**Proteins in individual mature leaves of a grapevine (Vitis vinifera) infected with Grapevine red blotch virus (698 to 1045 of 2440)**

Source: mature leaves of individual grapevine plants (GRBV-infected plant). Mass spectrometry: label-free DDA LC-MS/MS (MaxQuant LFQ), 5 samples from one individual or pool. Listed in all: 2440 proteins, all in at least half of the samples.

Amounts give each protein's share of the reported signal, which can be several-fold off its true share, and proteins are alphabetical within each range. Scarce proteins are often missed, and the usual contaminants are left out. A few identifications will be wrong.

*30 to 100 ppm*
symbol	name
04A18_60	Uncharacterized protein
ACO1	1-aminocyclopropane-1-carboxylic acid oxidase 1
adk	Uncharacterized protein
atp8	ATPase subunit 8
CHIT1B	Basic endochitinase
COX5b.1	Cytochrome c oxidase subunit 5b-2, mitochondrial
GDH	L-galactose dehydrogenase
GSVIVT00014605001	Major facilitator superfamily (MFS) profile domain-containing protein
GT3	Glycosyltransferase
hppA	Uncharacterized protein
METK5	S-adenosylmethionine synthase 5
nad7	NADH dehydrogenase subunit 7
ndhH	NAD(P)H-quinone oxidoreductase subunit H, chloroplastic
ndhJ	NAD(P)H-quinone oxidoreductase subunit J, chloroplastic
ndhK	NAD(P)H-quinone oxidoreductase subunit K, chloroplastic
PFK	ATP-dependent 6-phosphofructokinase
PR10.1	Bet v I/Major latex protein domain-containing protein
psbF	Cytochrome b559 subunit beta
PURA	Adenylosuccinate synthetase, chloroplastic
rpl14	Large ribosomal subunit protein uL14c
rps3	Small ribosomal subunit protein uS3c
rps7-A	Small ribosomal subunit protein uS7cz/uS7cy
rps8	Small ribosomal subunit protein uS8c
SDH1	Shikimate dehydrogenase 1
Trxh4	Thioredoxin
VITISV_000871	Acyl-coenzyme A oxidase
VITISV_002812	Histone H2A
VITISV_003816	60S acidic ribosomal protein P2B
VITISV_003948	NAD-dependent epimerase/dehydratase domain-containing protein
VITISV_004873	Polyadenylate-binding protein
VITISV_005691	Prohibitin
VITISV_005967	Methyltransferase type 11 domain-containing protein
VITISV_007037	40S ribosomal protein S15a
VITISV_008125	Selenoprotein H
VITISV_008875	Coatomer subunit delta
VITISV_010073	60S acidic ribosomal protein P3
VITISV_012500	1,2-dihydroxy-3-keto-5-methylthiopentene dioxygenase
VITISV_013162	Patellin-3
VITISV_014840	Ras-related protein RABH1b
VITISV_018410	Elongation factor 1-alpha
VITISV_021647	Serpin domain-containing protein
VITISV_022298	Glycosyltransferase
VITISV_023381	Uncharacterized protein
VITISV_030148	C2 domain-containing protein
VITISV_030422	40S ribosomal protein S28
VITISV_033269	Uncharacterized protein
VITISV_033286	WIT1/2 N-terminal helical bundle domain-containing protein
VITISV_033718	Peptidase M20 dimerisation domain-containing protein
VITISV_036372	eRF1/Pelota-like N-terminal domain-containing protein
VITISV_037711	glycerol kinase
VITISV_038780	PROP1-like PPR domain-containing protein
VITISV_038955	dihydropyrimidine dehydrogenase (NADP(+))
VITISV_041107	Stress-response A/B barrel domain-containing protein
VIT_00s0204g00220	ATP-dependent Clp protease proteolytic subunit
VIT_00s0260g00060	Peptidylprolyl isomerase
VIT_00s0265g00010	2-carboxy-D-arabinitol-1-phosphatase
VIT_00s0283g00020	Ribonuclease
VIT_00s0324g00040	Chaperone protein dnaJ A6, chloroplastic
VIT_00s0324g00060	Glycosyltransferase
VIT_00s0510g00010	UspA domain-containing protein
VIT_00s0551g00020	Ribosomal protein L15
VIT_00s0616g00020	50S ribosomal protein L19, chloroplastic
VIT_00s0620g00020	Hyaluronan/mRNA-binding protein domain-containing protein
VIT_00s0670g00010	T-complex protein 1 subunit eta
VIT_00s0880g00020	Eukaryotic translation initiation factor 3 subunit D
VIT_00s2579g00010	Phosphoserine aminotransferase
VIT_00s2851g00010	STI1 domain-containing protein
VIT_01s0010g02280	Protein HHL1, chloroplastic
VIT_01s0010g02460	Glyceraldehyde-3-phosphate dehydrogenase
VIT_01s0010g03790	Nuclear transport factor 2 domain-containing protein
VIT_01s0011g00690	UDP-glucose 6-dehydrogenase
VIT_01s0011g01730	Protein phloem 2-like A9
VIT_01s0011g03590	Large ribosomal subunit protein uL15/eL18 domain-containing protein
VIT_01s0011g04490	ATP synthase subunit beta
VIT_01s0011g04670	ABC transporter G family member 7
VIT_01s0011g05180	Bet v I/Major latex protein domain-containing protein
VIT_01s0011g05230	C2 domain-containing protein
VIT_01s0011g06630	Eukaryotic translation initiation factor 3 subunit I
VIT_01s0026g02410	60S ribosomal protein L34
VIT_01s0026g02650	K Homology domain-containing protein
VIT_01s0150g00160	Cytochrome b-c1 complex subunit Rieske, mitochondrial
VIT_01s0150g00400	Calnexin-like 1
VIT_02s0012g00100	60S ribosomal protein L37a
VIT_02s0012g01420	RRM domain-containing protein
VIT_02s0025g01580	UDP-glucose 4-epimerase
VIT_02s0025g02780	60S acidic ribosomal protein P1
VIT_02s0025g02890	Large ribosomal subunit protein uL11c
VIT_02s0033g00870	Bifunctional nitrilase/nitrile hydratase NIT4B
VIT_02s0087g00490	Methanol O-anthraniloyltransferase
VIT_03s0038g00740	Epimerase family protein SDR39U1-like, chloroplastic
VIT_03s0038g00800	NADP-dependent oxidoreductase domain-containing protein
VIT_03s0038g00880	Amidophosphoribosyltransferase
VIT_03s0038g00970	Dynamin-related protein 3A
VIT_03s0038g01380	EF-hand domain-containing protein
VIT_03s0038g01820	Translocon-associated protein subunit alpha
VIT_03s0038g02000	Amidase domain-containing protein
VIT_03s0038g02300	Proteasome subunit alpha type
VIT_03s0038g03440	Probable alanine--tRNA ligase, chloroplastic
VIT_03s0038g04040	N-acyl-aliphatic-L-amino acid amidohydrolase
VIT_03s0038g04490	diaminopimelate decarboxylase
VIT_03s0063g02500	Adenylyl cyclase-associated protein
VIT_03s0091g00080	S-methyl-5-thioribose kinase
VIT_03s0132g00200	methylmalonate-semialdehyde dehydrogenase (CoA acylating)
VIT_03s0180g00260	Enoyl reductase (ER) domain-containing protein
VIT_04s0008g01000	RNA helicase
VIT_04s0008g01410	RanBD1 domain-containing protein
VIT_04s0008g05990	threonine synthase
VIT_04s0008g06720	protein-serine/threonine phosphatase
VIT_04s0008g06870	Putative steroid-binding protein 3
VIT_04s0008g07070	Eukaryotic translation initiation factor 3 subunit B
VIT_04s0023g02050	inorganic diphosphatase
VIT_04s0023g02450	Cysteine protease RD19A
VIT_04s0023g03120	Histone H3.3
VIT_04s0023g03210	60S ribosomal protein L8
VIT_04s0044g01140	RRM domain-containing protein
VIT_04s0044g01510	Histone deacetylase
VIT_04s0079g00800	DJ-1/PfpI domain-containing protein
VIT_05s0020g01140	Large ribosomal subunit protein uL18c
VIT_05s0020g01830	CASP-like protein 1D1
VIT_05s0020g04900	Ureidoglycolate hydrolase
VIT_05s0029g00440	RRM domain-containing protein
VIT_05s0049g01310	Large ribosomal subunit protein eL14 domain-containing protein
VIT_05s0049g01930	RRM domain-containing protein
VIT_05s0062g01080	Eukaryotic translation initiation factor 3 subunit H
VIT_05s0077g00550	Beta-glucosidase-like SFR2, chloroplastic
VIT_05s0077g02290	60S ribosomal protein L22-2
VIT_05s0094g01130	Enoyl reductase (ER) domain-containing protein
VIT_05s0094g01380	Uncharacterized protein
VIT_05s0102g00710	fructokinase
VIT_05s0124g00390	Pyruvate carboxyltransferase domain-containing protein
VIT_06s0004g01220	Plastid lipid-associated protein/fibrillin conserved domain-containing protein
VIT_06s0004g03360	Carbamoyl phosphate synthase arginine-specific large chain, chloroplastic
VIT_06s0004g04340	RRM domain-containing protein
VIT_06s0004g04460	Membrane insertase YidC/Oxa/ALB C-terminal domain-containing protein
VIT_06s0004g04470	Heat shock cognate 70 kDa protein
VIT_06s0004g04510	Heat shock cognate 70 kDa protein
VIT_06s0004g05870	Tubulin beta chain
VIT_06s0004g06130	ThiC-associated domain-containing protein
VIT_06s0004g06390	Glycosyltransferase
VIT_06s0004g06610	Peptidyl-prolyl cis-trans isomerase
VIT_06s0004g06760	NADH:ubiquinone reductase (non-electrogenic)
VIT_06s0004g06870	ERBB-3 BINDING PROTEIN 1
VIT_06s0004g07150	40S ribosomal protein S4
VIT_06s0004g08260	Uncharacterized protein
VIT_06s0009g00850	Strictosidine synthase conserved region domain-containing protein
VIT_06s0009g01130	Molybdopterin biosynthesis protein CNX1
VIT_06s0009g02300	cysteine desulfurase
VIT_06s0061g00410	ABC transporter domain-containing protein
VIT_06s0061g00770	Large ribosomal subunit protein bL9c
VIT_06s0080g00550	RNA helicase
VIT_07s0005g00070	Uncharacterized protein
VIT_07s0005g00390	Beta-glucosidase 11
VIT_07s0005g00690	Large ribosomal subunit protein uL15/eL18 domain-containing protein
VIT_07s0005g00700	soluble epoxide hydrolase
VIT_07s0005g01470	Calcium-dependent phosphotriesterase superfamily protein
VIT_07s0005g01820	NIF system FeS cluster assembly NifU C-terminal domain-containing protein
VIT_07s0005g02540	Protoporphyrinogen oxidase
VIT_07s0005g02610	Protein translocase subunit SecA
VIT_07s0005g02620	proline--tRNA ligase
VIT_07s0005g04440	NAD-dependent epimerase/dehydratase domain-containing protein
VIT_07s0005g04600	Alcohol dehydrogenase class-III
VIT_07s0005g05160	AAA+ ATPase domain-containing protein
VIT_07s0031g00050	Uncharacterized protein
VIT_07s0031g00980	Bifunctional aspartate aminotransferase and glutamate/aspartate-prephenate aminotransferase
VIT_07s0031g01150	Peptidylprolyl isomerase
VIT_07s0031g02690	demethylphylloquinone reductase
VIT_07s0031g02750	CBS domain-containing protein CBSCBSPB3
VIT_07s0104g01240	Protease Do-like PDZ domain-containing protein
VIT_07s0130g00480	Protein fatty acid export 2, chloroplastic
VIT_07s0151g00690	Proteasome subunit beta
VIT_07s0151g00860	AB hydrolase-1 domain-containing protein
VIT_07s0151g00870	PHD-type domain-containing protein
VIT_07s0151g01110	Ribosome-recycling factor, chloroplastic
VIT_07s0191g00090	14-3-3 domain-containing protein
VIT_08s0007g00130	Heat shock cognate 70 kDa protein
VIT_08s0007g01040	NADP-dependent oxidoreductase domain-containing protein
VIT_08s0007g01670	60S ribosomal protein L35a-1
VIT_08s0007g01980	MPN domain-containing protein
VIT_08s0007g02580	UBC core domain-containing protein
VIT_08s0007g03160	signal-recognition-particle GTPase
VIT_08s0007g03300	Iron-sulfur cluster biosynthesis family protein
VIT_08s0007g03750	1,4-alpha-glucan branching enzyme
VIT_08s0007g04210	TRASH domain-containing protein
VIT_08s0007g06190	TBCC domain-containing protein 1
VIT_08s0007g06200	Rhodanese domain-containing protein
VIT_08s0007g06520	Actin-97
VIT_08s0007g07280	Superoxide dismutase
VIT_08s0032g00890	Fibronectin type III-like domain-containing protein
VIT_08s0032g01020	MD-2-related lipid-recognition domain-containing protein
VIT_08s0032g01180	RRM domain-containing protein
VIT_08s0040g02330	Elongation factor 1-alpha
VIT_08s0040g03130	Type II peroxiredoxin 2
VIT_08s0056g01420	polyribonucleotide nucleotidyltransferase
VIT_08s0058g01310	Elongation factor P
VIT_09s0002g00170	AAA+ ATPase domain-containing protein
VIT_09s0002g05200	D-glycerate 3-kinase, chloroplastic
VIT_09s0002g05250	Aminotransferase class I/classII large domain-containing protein
VIT_09s0002g06660	RNA helicase
VIT_09s0002g08670	acetylornithine transaminase
VIT_09s0018g00290	Photosynthetic NDH subunit of subcomplex B 1, chloroplastic
VIT_09s0070g00050	40S ribosomal protein S12
VIT_10s0003g01240	14-3-3 domain-containing protein
VIT_10s0003g02650	60S ribosomal protein L32-1
VIT_10s0003g04390	ABC-type xenobiotic transporter
VIT_10s0003g05020	Obg-like ATPase 1
VIT_10s0042g00200	Thioredoxin domain-containing protein
VIT_10s0071g01060	Pyruvate kinase
VIT_10s0116g01650	adenylyl-sulfate reductase (glutathione)
VIT_10s0116g01730	starch synthase
VIT_10s0405g00030	Inositol-1-monophosphatase
VIT_11s0016g00170	SEC7 domain-containing protein
VIT_11s0016g00290	Pectinesterase
VIT_11s0016g01070	Thiol protease aleurain-like
VIT_11s0016g03690	Uncharacterized protein
VIT_11s0016g03720	Aspartate aminotransferase
VIT_11s0016g04690	Heme-binding-like protein, chloroplastic
VIT_11s0016g04970	NADH-cytochrome b5 reductase
VIT_11s0016g05570	Maintenance of Photosystem II under High light 2 C-terminal domain-containing protein
VIT_11s0037g00520	Translation initiation factor IF-3
VIT_11s0037g01130	Tetraspanin-8
VIT_11s0052g00040	L-dopachrome isomerase
VIT_11s0052g00290	60S ribosomal protein L7-4
VIT_11s0052g00670	HP domain-containing protein
VIT_11s0052g01710	Xylose isomerase
VIT_11s0065g00320	Proteasome subunit beta type
VIT_11s0118g00200	Sucrose-phosphate synthase
VIT_12s0028g00350	T-complex protein 1 subunit epsilon
VIT_12s0028g01390	SHSP domain-containing protein
VIT_12s0034g00130	Glycosyltransferase
VIT_12s0034g01210	Plastid lipid-associated protein/fibrillin conserved domain-containing protein
VIT_12s0035g01140	Uncharacterized protein
VIT_12s0035g01950	2-C-methyl-D-erythritol 4-phosphate cytidylyltransferase, chloroplastic
VIT_12s0057g00010	Diacylglycerol kinase
VIT_12s0057g00020	Protein thylakoid formation 1, chloroplastic
VIT_12s0057g00400	threonine--tRNA ligase
VIT_12s0057g01240	indole-3-glycerol-phosphate synthase
VIT_12s0057g01470	Ras-related protein RABB1c
VIT_12s0059g00230	AB hydrolase-1 domain-containing protein
VIT_12s0059g00610	NEDD8-activating enzyme E1 regulatory subunit
VIT_12s0059g00710	Membrane metalloprotease ARASP, chloroplastic
VIT_12s0059g01560	protein disulfide-isomerase
VIT_13s0019g00090	DUF674 domain-containing protein
VIT_13s0019g00520	Ras-related protein RABE1c
VIT_13s0019g01010	Xanthoxin dehydrogenase
VIT_13s0019g02070	phosphoribosylformylglycinamidine synthase
VIT_13s0019g03470	Eukaryotic translation initiation factor 3 subunit F
VIT_13s0019g03620	PWWP domain-containing protein
VIT_13s0019g04190	Chorismate synthase
VIT_13s0019g04410	Dolichyl-diphosphooligosaccharide--protein glycosyltransferase subunit 1
VIT_13s0064g01390	60S ribosomal protein L6
VIT_13s0067g00390	Peptidase M50 domain-containing protein
VIT_13s0067g00550	Clathrin light chain
VIT_13s0067g00900	Phosphoinositide phospholipase C
VIT_13s0067g01290	Clathrin heavy chain
VIT_13s0067g03000	beta-galactosidase
VIT_13s0073g00120	40S ribosomal protein S17
VIT_13s0073g00250	Uricase
VIT_13s0073g00560	DnaJ protein-like
VIT_13s0084g00110	ABC transporter domain-containing protein
VIT_13s0156g00120	EF-hand domain-containing protein
VIT_13s0158g00140	Sec16 Sec23-binding domain-containing protein
VIT_14s0006g01410	fructokinase
VIT_14s0006g01990	W2 domain-containing protein
VIT_14s0006g02720	Plastid hexose transporter
VIT_14s0006g03200	T-complex protein 1 subunit zeta 1
VIT_14s0030g01520	Cysteine synthase
VIT_14s0030g01620	40S ribosomal protein S24
VIT_14s0030g01720	ChrR-like cupin domain-containing protein
VIT_14s0060g00120	Germin-like protein 2
VIT_14s0060g02310	Large ribosomal subunit protein eL22
VIT_14s0066g00060	Protein SIEVE ELEMENT OCCLUSION B
VIT_14s0066g00450	Altered inheritance of mitochondria protein 32
VIT_14s0066g01100	monodehydroascorbate reductase (NADH)
VIT_14s0066g01340	Single-stranded DNA binding protein Ssb-like OB fold domain-containing protein
VIT_14s0068g00500	UDP-glycosyltransferase 83A1
VIT_14s0068g00720	Ribonuclease
VIT_14s0068g01260	Mitochondrial phosphate carrier protein 3, mitochondrial
VIT_14s0068g02070	Peptidase M48 domain-containing protein
VIT_14s0081g00440	K Homology domain-containing protein
VIT_14s0108g00460	Uncharacterized protein
VIT_14s0108g00590	AAA+ ATPase domain-containing protein
VIT_14s0108g01560	Alpha-1,4 glucan phosphorylase
VIT_14s0128g00370	serine--tRNA ligase
VIT_14s0128g00750	Xaa-Pro aminopeptidase P
VIT_15s0046g01780	Large ribosomal subunit protein uL5c
VIT_15s0046g02040	CAAX prenyl protease
VIT_15s0046g02330	Ribosomal RNA small subunit methyltransferase G
VIT_15s0046g02910	50S ribosomal protein L21, chloroplastic
VIT_15s0046g03030	C2 domain-containing protein
VIT_15s0046g03340	acetyl-CoA carboxytransferase
VIT_15s0048g00670	Small ribosomal subunit protein uS15 N-terminal domain-containing protein
VIT_15s0048g01890	Peroxisomal membrane protein 11C
VIT_15s0048g02500	Protein curvature thylakoid 1B, chloroplastic
VIT_15s0048g02560	RRM domain-containing protein
VIT_16s0013g00520	GTP-binding protein YPTM2
VIT_16s0039g00700	Maltose excess protein 1-like, chloroplastic
VIT_16s0039g01030	Probable glucan 1,3-alpha-glucosidase
VIT_16s0039g01860	RRM domain-containing protein
VIT_16s0050g00600	SLH domain-containing protein
VIT_16s0098g00970	Uncharacterized protein
VIT_16s0098g01650	protein-serine/threonine phosphatase
VIT_16s0100g01280	Cytochrome b5 heme-binding domain-containing protein
VIT_17s0000g00110	Rubredoxin-like domain-containing protein
VIT_17s0000g01240	Gamma carbonic anhydrase-like 2, mitochondrial
VIT_17s0000g02400	Amidase domain-containing protein
VIT_17s0000g02860	Tr-type G domain-containing protein
VIT_17s0000g04910	beta-aspartyl-peptidase
VIT_17s0000g05350	Cupin type-1 domain-containing protein
VIT_17s0000g05800	Aldehyde dehydrogenase domain-containing protein
VIT_17s0000g06280	Geranylgeranyl diphosphate reductase, chloroplastic
VIT_17s0000g06980	40S ribosomal protein S19-3
VIT_17s0000g07330	RRM domain-containing protein
VIT_17s0000g07610	NADH-ubiquinone reductase complex 1 MLRQ subunit
VIT_17s0000g07650	aminobutyraldehyde dehydrogenase
VIT_17s0000g08170	T-complex protein 1 subunit gamma
VIT_17s0000g08410	Peroxisomal membrane protein PEX14
VIT_17s0000g08660	anthranilate phosphoribosyltransferase
VIT_17s0000g08890	Cell division cycle protein 48-like
VIT_17s0000g09690	Protein-L-isoaspartate O-methyltransferase
VIT_17s0000g09780	peptide-methionine (S)-S-oxide reductase
VIT_17s0053g00620	Nascent polypeptide-associated complex subunit beta
VIT_18s0001g02260	Proteasome subunit beta type
VIT_18s0001g05720	14-3-3 domain-containing protein
VIT_18s0001g09420	PRISE-like Rossmann-fold domain-containing protein
VIT_18s0001g10170	Polyadenylate-binding protein
VIT_18s0001g10820	26S proteasome non-ATPase regulatory subunit 14-like
VIT_18s0001g10830	Patatin
VIT_18s0001g11150	Peptidase S9 prolyl oligopeptidase catalytic domain-containing protein
VIT_18s0001g11630	Allene oxide synthase 1, chloroplastic
VIT_18s0001g12000	Geranylgeranyl pyrophosphate synthase, chloroplastic
VIT_18s0001g12370	Glucose-6-phosphate isomerase
VIT_18s0041g00350	Carboxymethylenebutenolidase homolog
VIT_18s0041g01360	Protein TIC 40, chloroplastic
VIT_18s0089g01240	CLP protease regulatory subunit CLPX3, mitochondrial
VIT_18s0122g00160	Stromal processing peptidase, chloroplastic
VIT_18s0122g00830	C2 NT-type domain-containing protein
VIT_19s0014g00400	Large ribosomal subunit protein uL13c
VIT_19s0014g01390	phosphoenolpyruvate carboxylase
VIT_19s0014g01520	DJ-1/PfpI domain-containing protein
VIT_19s0014g02750	Vesicle-fusing ATPase
VIT_19s0014g04970	KOW domain-containing protein
VIT_19s0014g05020	Histone H2A
VIT_19s0015g01270	Proteasome activator subunit 4
VIT_19s0027g00780	NADH dehydrogenase [ubiquinone] flavoprotein 1, mitochondrial
VIT_19s0085g00260	Sulfurtransferase
VIT_19s0085g00500	2,4-dienoyl-CoA reductase [(3E)-enoyl-CoA-producing]
VIT_19s0090g01210	peptidylprolyl isomerase
VIT_19s0090g01320	Cell division protein FtsZ-like 1, chloroplastic